**Apolipoprotein A-II (APOA2) in Bos taurus [P81644]**

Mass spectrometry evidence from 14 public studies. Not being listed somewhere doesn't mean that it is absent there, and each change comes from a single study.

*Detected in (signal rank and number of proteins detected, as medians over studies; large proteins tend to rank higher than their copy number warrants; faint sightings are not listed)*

- blood serum	no. 24 of 400 (1 study)
- blood plasma	no. 46 of 220 (2 studies, 21 to 70)
- long bone	no. 30 of 90 (1 study)
- testis	no. 360 of 4400 (1 study)
- vitreous humor	no. 220 of 1200 (1 study)
- corpus luteum	no. 340 of 1700 (1 study)
- liver	no. 430 of 720 (1 study)
- rumen wall	no. 390 of 560 (1 study)
- anterior pituitary	no. 2000 of 3800 (1 study)

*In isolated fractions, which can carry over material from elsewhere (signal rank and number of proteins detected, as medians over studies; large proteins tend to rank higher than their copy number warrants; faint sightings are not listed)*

- blood serum, filter-retained particles	no. 33 of 1100 (1 study)
- uterine fluid, extracellular vesicles	no. 47 of 2100 (1 study)
- fetal bovine serum, small extracellular vesicles	no. 67 of 800 (1 study)
- bone, guanidine HCl extract	no. 71 of 620 (1 study)
- bone, hydroxylamine extract	no. 99 of 410 (1 study)

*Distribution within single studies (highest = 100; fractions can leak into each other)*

- ovarian medulla decellularized extracellular matrix 100, endometrium decellularized extracellular matrix 79, ovarian cortex decellularized extracellular matrix 51, oviduct decellularized extracellular matrix 49

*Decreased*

- corpus luteum of German Fleckvieh dairy cows; estrous cycle day 8-12 vs day 5-7: 1.6-fold (n=8)
- corpus luteum of German Fleckvieh dairy cows; estrous cycle day >18 vs day 13-17 (regression): 2.3-fold (n=8)
- small extracellular vesicles isolated by ultracentrifugation from foetal bovine serum; heat inactivation after EV depletion vs no heat inactivation: 3.4-fold (n=3)
- small extracellular vesicles isolated by ultracentrifugation from foetal bovine serum; heat inactivation after EV depletion vs heat inactivation before EV depletion: 4.6-fold (n=3)

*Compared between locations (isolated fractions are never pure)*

- Bos taurus decellularized extracellular matrix; ovarian cortex vs ovarian medulla: 2-fold lower (n=10)